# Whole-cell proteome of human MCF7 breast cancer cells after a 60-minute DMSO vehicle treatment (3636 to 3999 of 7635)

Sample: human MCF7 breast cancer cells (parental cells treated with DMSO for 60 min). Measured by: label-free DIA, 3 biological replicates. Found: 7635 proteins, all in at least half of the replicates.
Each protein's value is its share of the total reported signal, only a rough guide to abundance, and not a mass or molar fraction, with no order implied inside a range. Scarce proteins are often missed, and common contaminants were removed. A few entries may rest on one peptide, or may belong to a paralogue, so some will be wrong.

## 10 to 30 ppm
gene_name	name
ABCB8	Mitochondrial potassium channel ATP-binding subunit
ADGRG1	Adhesion G-protein coupled receptor G1
ADO	2-aminoethanethiol dioxygenase
AFF4	AF4/FMR2 family member 4
AFG2B	ATPase family gene 2 protein homolog B
AFM	Afamin
AGAP3	Arf-GAP with GTPase, ANK repeat and PH domain-containing protein 3
AGPAT2	1-acyl-sn-glycerol-3-phosphate acyltransferase beta
AKT1S1	Proline-rich AKT1 substrate 1
ALDH1L2	Mitochondrial 10-formyltetrahydrofolate dehydrogenase
ALKBH2	DNA oxidative demethylase ALKBH2
ANKRD13D	Ankyrin repeat domain-containing protein 13D
ANKRD28	Serine/threonine-protein phosphatase 6 regulatory ankyrin repeat subunit A
ANKZF1	tRNA endonuclease ANKZF1
ANXA1	Annexin A1
AP4S1	AP-4 complex subunit sigma-1
APBB2	Amyloid beta precursor protein binding family B member 2
APOOL	MICOS complex subunit MIC27
ARHGAP17	Rho GTPase-activating protein 17
ARHGAP5	Rho GTPase-activating protein 5
ARIH2	E3 ubiquitin-protein ligase ARIH2
ARMC9	LisH domain-containing protein ARMC9
ARRB2	Beta-arrestin-2
ASAP2	Arf-GAP with SH3 domain, ANK repeat and PH domain-containing protein 2
ASPH	Aspartyl/asparaginyl beta-hydroxylase
ATE1	Arginyl-tRNA--protein transferase 1
ATG101	Autophagy-related protein 101
ATG16L1	Autophagy-related protein 16-1
ATP2C1	Calcium-transporting ATPase type 2C member 1
ATPAF1	ATP synthase mitochondrial F1 complex assembly factor 1
BCAS2	Pre-mRNA-splicing factor SPF27
BCKDHB	2-oxoisovalerate dehydrogenase subunit beta, mitochondrial
BCR	Breakpoint cluster region protein
BLTP2	Bridge-like lipid transfer protein family member 2
BRD2	Bromodomain-containing protein 2
BUD23	18S rRNA (guanine-N(7))-methyltransferase
C11orf54	Ester hydrolase C11orf54
C17orf75	Protein Njmu-R1
C1D	Nuclear nucleic acid-binding protein C1D
CAMK2G	Calcium/calmodulin-dependent protein kinase type II subunit gamma
CAMLG	Guided entry of tail-anchored proteins factor CAMLG
CAPN15	Calpain-15
CARD19	Caspase recruitment domain-containing protein 19
CARMIL1	F-actin-uncapping protein LRRC16A
CASKIN2	Caskin-2
CAST	Calpastatin
CBR3	Carbonyl reductase [NADPH] 3
CC2D1B	Coiled-coil and C2 domain-containing protein 1B
CCDC51	Mitochondrial potassium channel
CCNH	Cyclin-H
CDC20	Cell division cycle protein 20 homolog
CDCA5	Sororin
CDKAL1	Threonylcarbamoyladenosine tRNA methylthiotransferase
CENPB	Major centromere autoantigen B
CENPE	Centromere-associated protein E
CFAP100	Cilia- and flagella-associated protein 100
CFI	Complement factor I
CGN	Cingulin
CGNL1	Cingulin-like protein 1
CHAF1B	Chromatin assembly factor 1 subunit B
CHD3	Chromodomain-helicase-DNA-binding protein 3
CHEK2	Serine/threonine-protein kinase Chk2
CHUK	Inhibitor of nuclear factor kappa-B kinase subunit alpha
CIAO3	Cytosolic iron-sulfur assembly component 3
CIP2A	Protein CIP2A
CLASP2	CLIP-associating protein 2
CLCN7	H(+)/Cl(-) exchange transporter 7
CLEC3B	Tetranectin
CNIH4	Protein cornichon homolog 4
COMMD7	COMM domain-containing protein 7
COMTD1	Catechol O-methyltransferase domain-containing protein 1
COX15	Heme A synthase COX15
COX7B	Cytochrome c oxidase subunit 7B, mitochondrial
CRTAP	Cartilage-associated protein
CT83	Kita-kyushu lung cancer antigen 1
CTNNA2	Catenin alpha-2
CTSL	Procathepsin L
CWC22	Pre-mRNA-splicing factor CWC22 homolog
CYP1B1	Cytochrome P450 1B1
DDX28	Probable ATP-dependent RNA helicase DDX28
DENND4C	DENN domain-containing protein 4C
DGKE	Diacylglycerol kinase epsilon
DHRS2	Dehydrogenase/reductase SDR family member 2, mitochondrial
DHX34	Probable ATP-dependent RNA helicase DHX34
DICER1	Endoribonuclease Dicer
DIP2B	Disco-interacting protein 2 homolog B
DNAJC15	DnaJ homolog subfamily C member 15
DNAJC17	DnaJ homolog subfamily C member 17
DNASE1L2	Deoxyribonuclease-1-like 2
DOLK	Dolichol kinase
DOP1B	Protein DOP1B
DPH5	Diphthine methyl ester synthase
DR1	Protein Dr1
DYNC2I2	Cytoplasmic dynein 2 intermediate chain 2
DYNLL2	Dynein light chain 2, cytoplasmic
ECSIT	Evolutionarily conserved signaling intermediate in Toll pathway, mitochondrial
EDEM3	ER degradation-enhancing alpha-mannosidase-like protein 3
EEA1	Early endosome antigen 1
EHMT1	Histone-lysine N-methyltransferase EHMT1
EHMT2	Histone-lysine N-methyltransferase EHMT2
EI24	Etoposide-induced protein 2.4 homolog
EIF1AD	Probable RNA-binding protein EIF1AD
EIF4G3	Eukaryotic translation initiation factor 4 gamma 3
ELMO3	Engulfment and cell motility protein 3
ENDOD1	Endonuclease domain-containing 1 protein
ENDOG	Endonuclease G, mitochondrial
EP400	E1A-binding protein p400
EPB41	Protein 4.1
EPB41L5	Band 4.1-like protein 5
EPS8	Epidermal growth factor receptor kinase substrate 8
ERCC4	DNA repair endonuclease XPF
ESF1	ESF1 homolog
ETFDH	Electron transfer flavoprotein-ubiquinone oxidoreductase, mitochondrial
EXOC1	Exocyst complex component 1
FABP3	Fatty acid-binding protein, heart
FADD	FAS-associated death domain protein
FAM120B	Constitutive coactivator of peroxisome proliferator-activated receptor gamma
FAM53C	Protein FAM53C
FAM83D	Protein FAM83D
FAM83G	Protein FAM83G
FAM8A1	Protein FAM8A1
FANCD2	Fanconi anemia group D2 protein
FASTKD5	FAST kinase domain-containing protein 5, mitochondrial
FKBP10	Peptidyl-prolyl cis-trans isomerase FKBP10
FNBP4	Formin-binding protein 4
FRYL	Protein furry homolog-like
FYTTD1	UAP56-interacting factor
GAMT	Guanidinoacetate N-methyltransferase
GATAD2A	Transcriptional repressor p66-alpha
GDAP2	Ganglioside-induced differentiation-associated protein 2
GFM2	Ribosome-releasing factor 2, mitochondrial
GGCX	Vitamin K-dependent gamma-carboxylase
GINS1	DNA replication complex GINS protein PSF1
GNG12	Guanine nucleotide-binding protein G(I)/G(S)/G(O) subunit gamma-12
GNPDA2	Glucosamine-6-phosphate deaminase 2
GOLGA4	Golgin subfamily A member 4
GORASP1	Golgi reassembly-stacking protein 1
GPR107	Protein GPR107
GTF2B	Transcription initiation factor IIB
HEATR5B	HEAT repeat-containing protein 5B
HELZ	Probable helicase with zinc finger domain
HERC4	Probable E3 ubiquitin-protein ligase HERC4
HIBADH	3-hydroxyisobutyrate dehydrogenase, mitochondrial
HMOX1	Heme oxygenase 1
HPS6	BLOC-2 complex member HPS6
HSCB	Iron-sulfur cluster co-chaperone protein HscB
IGF2	Insulin-like growth factor 2
INTS4	Integrator complex subunit 4
ITCH	E3 ubiquitin-protein ligase Itchy homolog
ITGB4	Integrin beta-4
JTB	Protein JTB
KBTBD6	Kelch repeat and BTB domain-containing protein 6
KDSR	3-ketodihydrosphingosine reductase
KEAP1	Kelch-like ECH-associated protein 1
KNTC1	Kinetochore-associated protein 1
LIMA1	LIM domain and actin-binding protein 1
LIPA	Lysosomal acid lipase/cholesteryl ester hydrolase
LONP2	Lon protease homolog 2, peroxisomal
LONRF2	LON peptidase N-terminal domain and RING finger protein 2
LXN	Latexin
LYRM7	Complex III assembly factor LYRM7
MAGOH	Protein mago nashi homolog
MAN2B1	Lysosomal alpha-mannosidase
MANEAL	Glycoprotein endo-alpha-1,2-mannosidase-like protein
MAP1LC3B2/MAP1LC3B	Microtubule-associated protein 1 light chain 3 beta 2
MAP1S	Microtubule-associated protein 1S
MAP2K7	Dual specificity mitogen-activated protein kinase kinase 7
MAP4K5	Mitogen-activated protein kinase kinase kinase kinase 5
MAPRE3	Microtubule-associated protein RP/EB family member 3
MARK3	MAP/microtubule affinity-regulating kinase 3
MARS2	Methionine--tRNA ligase, mitochondrial
MB21D2	Nucleotidyltransferase MB21D2
MBLAC2	Acyl-coenzyme A thioesterase MBLAC2
MCM3AP	Germinal-center associated nuclear protein
MED16	Mediator of RNA polymerase II transcription subunit 16
MED20	Mediator of RNA polymerase II transcription subunit 20
MED23	Mediator of RNA polymerase II transcription subunit 23
MEN1	Menin
METTL16	RNA N(6)-adenosine-methyltransferase METTL16
METTL26	Methyltransferase-like 26
MINPP1	Multiple inositol polyphosphate phosphatase 1
MKKS	Alternative protein MKKS
MLF2	Myeloid leukemia factor 2
MOB2	MOB kinase activator 2
MON1B	Vacuolar fusion protein MON1 homolog B
MREG	Melanoregulin
MROH1	Maestro heat-like repeat-containing protein family member 1
MRPL30	Large ribosomal subunit protein uL30m
MRPL33	Large ribosomal subunit protein bL33m
MSH3	DNA mismatch repair protein Msh3
MTMR6	Phosphatidylinositol-3,5-bisphosphate 3-phosphatase MTMR6
MVB12A	Multivesicular body subunit 12A
MYO5C	Unconventional myosin-Vc
N4BP3	NEDD4-binding protein 3
NAA20	N-alpha-acetyltransferase 20
NAA40	N-alpha-acetyltransferase 40
NAGLU	Alpha-N-acetylglucosaminidase
NBAS	NBAS subunit of NRZ tethering complex
NCKIPSD	NCK-interacting protein with SH3 domain
NCOA3	Nuclear receptor coactivator 3
NDUFAF4	NADH dehydrogenase [ubiquinone] 1 alpha subcomplex assembly factor 4
NDUFAF7	Protein arginine methyltransferase NDUFAF7, mitochondrial
NDUFB1	NADH dehydrogenase [ubiquinone] 1 beta subcomplex subunit 1
NDUFB8	NADH dehydrogenase [ubiquinone] 1 beta subcomplex subunit 8, mitochondrial
NEPRO	Nucleolus and neural progenitor protein
NFKB1	Nuclear factor NF-kappa-B p105 subunit
NOL7	U3 small nucleolar RNA-associated protein NOL7
NOS1AP	Carboxyl-terminal PDZ ligand of neuronal nitric oxide synthase protein
NT5C3B	7-methylguanosine phosphate-specific 5'-nucleotidase
NTAQ1	Protein N-terminal glutamine amidohydrolase
NXT1	NTF2-related export protein 1
ORC3	Origin recognition complex subunit 3
OXR1	Oxidation resistance protein 1
PAK1IP1	p21-activated protein kinase-interacting protein 1
PARP14	Protein mono-ADP-ribosyltransferase PARP14
PARP4	Protein mono-ADP-ribosyltransferase PARP4
PATJ	InaD-like protein
PATZ1	POZ-, AT hook-, and zinc finger-containing protein 1
PBRM1	Protein polybromo-1
PDK3	[Pyruvate dehydrogenase (acetyl-transferring)] kinase isozyme 3, mitochondrial
PEDS1	Plasmanylethanolamine desaturase 1
PHKG2	Phosphorylase b kinase gamma catalytic chain, liver/testis isoform
PIK3C2B	Phosphatidylinositol 4-phosphate 3-kinase C2 domain-containing subunit beta
PITPNC1	Cytoplasmic phosphatidylinositol transfer protein 1
PKMYT1	Membrane-associated tyrosine- and threonine-specific cdc2-inhibitory kinase
PMS2	Mismatch repair endonuclease PMS2
PNKD	Probable thioesterase PNKD
PODXL	Podocalyxin
POLA2	DNA polymerase alpha subunit B
POLRMT	DNA-directed RNA polymerase, mitochondrial
PON2	Serum paraoxonase/arylesterase 2
POSTN	Periostin
POTEJ	POTE ankyrin domain family member J
PPM1B	Protein phosphatase 1B
PPM1E	Protein phosphatase 1E
PPP1R14B	Protein phosphatase 1 regulatory subunit 14B
PPWD1	Peptidylprolyl isomerase domain and WD repeat-containing protein 1
PRKACA	cAMP-dependent protein kinase catalytic subunit alpha
PRPF38B	Pre-mRNA-splicing factor 38B
PRXL2B	Prostamide/prostaglandin F synthase
PTCD1	Pentatricopeptide repeat-containing protein 1, mitochondrial
PTP4A1	Protein tyrosine phosphatase type IVA 1
PTPN2	Tyrosine-protein phosphatase non-receptor type 2
PXN	Paxillin
QPRT	Nicotinate-nucleotide pyrophosphorylase [carboxylating]
QSOX1	Sulfhydryl oxidase 1
RAB29	Ras-related protein Rab-7L1
RABAC1	Prenylated Rab acceptor protein 1
RAC3	Ras-related C3 botulinum toxin substrate 3
RAD18	E3 ubiquitin-protein ligase RAD18
RAF1	RAF proto-oncogene serine/threonine-protein kinase
RALGAPB	Ral GTPase-activating protein subunit beta
RANBP9	Ran-binding protein 9
RAP1B	Ras-related protein Rap-1b
RBM19	Probable RNA-binding protein 19
RBM33	RNA-binding protein 33
RBM34	RNA-binding protein 34
RBM47	RNA-binding protein 47
RCC1L	RCC1-like G exchanging factor-like protein
RFT1	Man(5)GlcNAc(2)-PP-dolichol translocation protein RFT1
RHBDD2	Rhomboid domain-containing protein 2
RIBC1	RIB43A-like with coiled-coils protein 1
RIMOC1	RAB7A-interacting MON1-CCZ1 complex subunit 1
RNF14	E3 ubiquitin-protein ligase RNF14
RNF25	E3 ubiquitin-protein ligase RNF25
RNF31	E3 ubiquitin-protein ligase RNF31
RPL26L1	Ribosomal protein uL24-like
RPP14	Ribonuclease P protein subunit p14
RPUSD2	Pseudouridylate synthase RPUSD2
RRAS	Ras-related protein R-Ras
RRP36	Ribosomal RNA processing protein 36 homolog
RSBN1	Lysine-specific demethylase 9
RUSC1	AP-4 complex accessory subunit RUSC1
RUSF1	RUS family member 1
SAC3D1	SAC3 domain-containing protein 1
SCFD2	Sec1 family domain-containing protein 2
SCML2	Sex comb on midleg-like protein 2
SCRN3	Secernin-3
SDCBP	Syntenin-1
SDSL	Serine dehydratase-like
SEC14L1	SEC14-like protein 1
SEC22A	Vesicle-trafficking protein SEC22a
SFXN4	Sideroflexin-4
SHC1	SHC-transforming protein 1
SIRT5	NAD-dependent protein deacylase sirtuin-5, mitochondrial
SLAIN2	SLAIN motif-containing protein 2
SLC27A2	Long-chain fatty acid transport protein 2
SLC35A2	UDP-galactose translocator
SLC39A1	Zinc transporter ZIP1
SMAD3	Mothers against decapentaplegic homolog 3
SMAP	Small acidic protein
SMG7	Nonsense-mediated mRNA decay factor SMG7
SNIP1	Smad nuclear-interacting protein 1
SNX9	Sorting nexin-9
SRI	Sorcin
SRPK2	SRSF protein kinase 2
STK39	STE20/SPS1-related proline-alanine-rich protein kinase
STX17	Syntaxin-17
STX18	Syntaxin-18
STX6	Syntaxin-6
SUPT4H1	Transcription elongation factor SPT4
SYTL1	Synaptotagmin-like protein 1
TACC3	Transforming acidic coiled-coil-containing protein 3
TAF2	Transcription initiation factor TFIID subunit 2
TARS3	Threonine--tRNA ligase 2, cytoplasmic
TASOR2	Protein TASOR 2
TBCK	TBC domain-containing protein kinase-like protein
TERF2IP	Telomeric repeat-binding factor 2-interacting protein 1
TGFBRAP1	Transforming growth factor-beta receptor-associated protein 1
TGOLN2	Trans-Golgi network integral membrane protein 2
TIMELESS	Protein timeless homolog
TIMM17A	Mitochondrial import inner membrane translocase subunit Tim17-A
TM7SF2	Delta(14)-sterol reductase TM7SF2
TMED1	Transmembrane emp24 domain-containing protein 1
TMEM126B	Complex I assembly factor TMEM126B, mitochondrial
TMEM14C	Transmembrane protein 14C
TMEM245	Transmembrane protein 245
TMEM63B	Mechanosensitive cation channel TMEM63B
TOMM5	Mitochondrial import receptor subunit TOM5 homolog
TOP2B	DNA topoisomerase 2-beta
TPRN	Taperin
TPX2	Targeting protein for Xklp2
TRADD	Tumor necrosis factor receptor type 1-associated DEATH domain protein
TRAF2	TNF receptor-associated factor 2
TRAPPC6B	Trafficking protein particle complex subunit 6B
TRIM65	E3 ubiquitin-protein ligase TRIM65
TRIP10	Cdc42-interacting protein 4
TRIP6	Thyroid receptor-interacting protein 6
TRMT1L	tRNA (guanine(27)-N(2))-dimethyltransferase
TSEN54	tRNA-splicing endonuclease subunit Sen54
TSPO	Translocator protein
TTC27	Tetratricopeptide repeat protein 27
TTC39C	Tetratricopeptide repeat protein 39C
TTC4	Tetratricopeptide repeat protein 4
TTI2	TELO2-interacting protein 2
UBASH3B	Ubiquitin-associated and SH3 domain-containing protein B
UBE2E1	Ubiquitin-conjugating enzyme E2 E1
UBE4B	Ubiquitin conjugation factor E4 B
UBL5	Ubiquitin-like protein 5
UBR2	E3 ubiquitin-protein ligase UBR2
UBR7	Putative E3 ubiquitin-protein ligase UBR7
UNC119	Protein unc-119 homolog A
UNC93B1	Protein unc-93 homolog B1
UQCC3	Ubiquinol-cytochrome-c reductase complex assembly factor 3
UQCRH	Cytochrome b-c1 complex subunit 6, mitochondrial
USP36	Ubiquitin carboxyl-terminal hydrolase 36
UTP6	U3 small nucleolar RNA-associated protein 6 homolog
VPS72	Vacuolar protein sorting-associated protein 72 homolog
WDR13	WD repeat-containing protein 13
WDR37	WD repeat-containing protein 37
WDR41	WD repeat-containing protein 41
WDR44	WD repeat-containing protein 44
WDR46	WD repeat-containing protein 46
WNK1	Serine/threonine-protein kinase WNK1
XPO6	Exportin-6
YES1	Tyrosine-protein kinase Yes
ZC3HAV1L	Zinc finger CCCH-type antiviral protein 1-like
ZC3HC1	Zinc finger C3HC-type protein 1
ZMYM3	Zinc finger MYM-type protein 3
ZMYND8	MYND-type zinc finger-containing chromatin reader ZMYND8
ZNF24	Zinc finger protein 24
ZNF326	DBIRD complex subunit ZNF326
ZNF593	Zinc finger protein 593
ZNHIT2	Zinc finger HIT domain-containing protein 2